Nostrin (Nostrin), Mus musculus [Q6WKZ7]

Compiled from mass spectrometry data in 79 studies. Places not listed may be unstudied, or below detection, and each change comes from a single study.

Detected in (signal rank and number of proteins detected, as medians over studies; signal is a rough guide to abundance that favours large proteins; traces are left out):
* glomerular endothelial cells | #410 of 4000 (1 study)
* mesangial cells | #490 of 3500 (1 study)
* kidney glomerulus | #1200 of 8800 (1 study)
* glomeruli | #1700 of 9700 (1 study)
* cerebral microvessels | #980 of 2300 (1 study)
* small intestine | #1600 of 5200 (1 study)
* colon epithelial cells | #1900 of 7300 (2 studies, 1700 to 2100)
* liver sinusoidal endothelial cells | #1900 of 6500 (1 study)
* glomerulus | #1700 of 5100 (4 studies, 1200 to 2300)
* intestinal crypts | #1500 of 4100 (1 study)
* stomach | #2300 of 7100 (1 study)
* Hepa 1-6 cells | #2300 of 6100 (2 studies, 2000 to 2600)
* forebrain | #2700 of 7600 (1 study)
* brain endothelial cells | #2200 of 4900 (4 studies, 650 to 3200)
* liver endothelial cells | #2200 of 4100 (1 study)
* lung | #2700 of 6300 (13 studies, middle half 1500 to 3700)
* skeletal muscle | #2100 of 3600 (1 study)
* colon epithelium (Mus musculus with Citrobacter rodentium) | #2900 of 6300 (1 study)
* hepatocytes | #3200 of 7100 (2 studies, 2600 to 3700)
* small intestine epithelium | #2700 of 4900 (1 study)
* IMG microglial cells | #3400 of 7700 (2 studies, 3300 to 3600)
* large intestine | #3400 of 7300 (1 study)
* liver | #3200 of 6400 (21 studies, middle half 2700 to 4400)
* gastric epithelial cells | #2800 of 4400 (1 study)
* lung tumor | #3300 of 5500 (1 study)
* MEF cells | #3300 of 5100 (1 study)
* bone marrow-derived macrophages | #4400 of 8000 (2 studies, 3100 to 5700)
* brain | #4800 of 9000 (2 studies, 3000 to 6600)
* intestinal epithelial cells | #4400 of 7300 (1 study)
* intestine | #4700 of 8000 (1 study)
* BV-2 cells | #4100 of 6200 (3 studies, 2500 to 5300)
* immortalized bone marrow-derived macrophages | #4300 of 6300 (1 study)
* dorsal root ganglion | #5100 of 8800 (2 studies, 4000 to 6200)
* spinal cord macrophages | #5300 of 8400 (1 study)
* hepatoma cells | #5600 of 8600 (1 study)
* kidney | #6300 of 11000 (1 study)
* colon | #6300 of 9400 (2 studies, 6100 to 6400)

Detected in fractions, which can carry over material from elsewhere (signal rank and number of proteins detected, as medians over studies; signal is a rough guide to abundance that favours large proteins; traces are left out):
* dermal microvascular endothelial cells, extracellular vesicles | #440 of 3300 (1 study)
* brain microvessels, microvascular fragments | #1400 of 9100 (1 study)
* lung, nuclear extract | #1800 of 7400 (1 study)

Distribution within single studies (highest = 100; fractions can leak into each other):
* glomerular endothelial cells 100, mesangial cells 89
* liver 100, kidney 41, brain 37
* lung 100, skeletal muscle 86, brain 65, small intestine 64, down to large intestine 27

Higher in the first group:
* Compound 27 Elovl1 inhibitor (5 days) vs vehicle, in cytoplasmic fraction of bone marrow cells from INR leukemic mice co-cultured with bone marrow endothelial cells: 1.5x (n=3)
* high-fat diet vs normal chow diet, in interscapular brown adipose tissue of mice: 1.5x (n=4)
* PolgA mtDNA mutator vs wild type, both sedentary, in striatum of 30-week-old male mice: 1.3x (n=4)

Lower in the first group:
* medium from Atg7 knockout adipocytes vs medium from wild type adipocytes, both on high-fat diet, in medium conditioned for 24 h by gonadal white adipose tissue adipocytes from high-fat-diet-fed mice: 2.7x (n=4)
* 6-AN/Cys@ZIF-8 (24 h) vs untreated, in mouse Hepa1-6 hepatoma cells: 1.7x (n=4)
* liver-specific Lonp1 knockout vs wild type, in liver of mice: 1.9x (n=3)
* 4-hydroxytamoxifen-induced Wnk1 deletion vs ethanol, in Wnk1 fl/- MLL-AF9 mouse leukaemia cells grown in culture: 1.3x (n=4)

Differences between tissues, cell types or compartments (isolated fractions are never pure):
* kidney vs liver, ZT7, in Mus musculus nuclear extract: 6.1x lower (n=3)
* liver vs brain, in Mus musculus: 2.6x higher (n=2)
* lung vs liver, ZT7, in Mus musculus nuclear extract: 2.2x higher (n=3)
* lung vs liver, ZT10, in Mus musculus nuclear extract: 2.4x higher (n=3)
* podocytes vs endothelial cells, in Mus musculus: quantified only in endothelial (n=5)